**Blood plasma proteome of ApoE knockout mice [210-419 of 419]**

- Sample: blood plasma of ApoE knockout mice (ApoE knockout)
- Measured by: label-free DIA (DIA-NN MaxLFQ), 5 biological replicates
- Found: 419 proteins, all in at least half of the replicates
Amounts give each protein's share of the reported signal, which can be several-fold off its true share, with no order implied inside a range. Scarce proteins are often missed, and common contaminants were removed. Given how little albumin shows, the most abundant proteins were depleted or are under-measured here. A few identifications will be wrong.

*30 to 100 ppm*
Adgrf5; Aldob; Amy1; Anpep; Antxr2; Blmh; Cd44; Cdh1; Clec11a; Clec4f; Col1a1; Colec11; Comp; Dpp4; Eef1a1.
Efemp2; Enpp2; F11; F9; Fap; Fbln5; Fgl1; Ftl1; Ganab; Gapdh; Ggh; Ghr; Gnptg; Grn; H6pd.
Hsp90b1; Hspa5; Hspa8; Icam1; Iglc2; Lbp; Ldha; Lrp1; Ltf; Man2b2; Mertk; Mmp2; Obp1b; Orm2/Orm1; Ig heavy chain V-III region E109 (P01798).
Pkhd1l1; Pla2g7; Ppic; Psma1; Psma3; Psma5; Psmb4; Psmb6; Psmb7; Psmb8; Sell; Serpina3c; Sod3; Sparcl1; Tgfbi.
Tnc; Umod; Vwf; Xdh.

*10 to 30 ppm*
Adh1; Alcam; Aldoa; Amy2a5; Angptl3; Angptl6; Apcs; Asah2; C1qtnf3; Ca1; Calr; Cd163; Cd177; Cd93; Chit1; Clec3b; Col12a1; Col1a2; Col3a1; Ctbs; Ctsc; Dpep2; Dsg2; Eno1; Erap1; Extl2; Fah; Flna.
Fuca1; Gda; Gpx1; Gsr; Hexb; Hnrnpk; Hsp90aa1/Hsp90ab1; Hspa4; Hspg2; Hyou1; Icoslg; Ifnar2; Igfbp2; Igfbp4; Igkv2-112; Il2rg; Isg15; Itgb1; Itgb2; Lamp1; Lonp1; Marcks; Mcam; Mdh1; Me1; Minpp1; Mrc1; Mug2.
Nid1; Nme2; Nrp1; Obp1a; P4hb; Papln; Pepd; Pf4; Pgam1; Plod1; Plxdc2; Ppia; Prdx2; Prg4; Psma2; Psma6; Psmb10; Psmb2; Psmb3; Psmb9; Ptprf; Ptprg; Rap1a/Rap1b; Rarres2; Reg3g; Reln; Rnase4; Saa1.
Serpinb1a; Spint1; Tfpi; Thbs1; Vasn; Vnn1; Ywhae; Ywhaz.

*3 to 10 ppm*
Adamtsl2; Ang; Anxa2; Apoa5; Asl; Aspn; Bpgm; Bpifa2; Cat; Chga; Clca3a1; Coro1a; Dkk3; Dnpep; Got1; Gpt; H2-Ab1; Hsp90ab1; Hspd1; Igf2r; Igfbp7; Isoc1; Kctd12; L1cam; Lama2; Lamc1; Met.
Neo1; Npl; Npm1; Nucb1; Ig delta chain C region secreted form (P01881); Ig kappa chain V-VI region NQ2-17.4.1 (P04940); Pcdh12; Pdia3; Pecam1; Pgd; Pi16; Plxnb2; Ptprz1; Scgb2b2; Svep1; Tln1; Tpi1; Tubb4b; Vim; Wdr1.

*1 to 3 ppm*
F8; Hspa13; Itgb3; Lamb1; Ig heavy chain Mem5 (P84751); Pam; Pnliprp1.